**NCU09980, DUF255 domain-containing protein, Neurospora crassa**

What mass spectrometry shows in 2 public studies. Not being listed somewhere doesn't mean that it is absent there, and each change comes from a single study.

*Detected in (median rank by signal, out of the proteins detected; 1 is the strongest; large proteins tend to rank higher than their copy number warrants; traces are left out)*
- mycelium	#1100 of 3600 (1 study)
- conidia	#1200 of 3600 (1 study)
- cultured cells	#2500 of 3600 (1 study)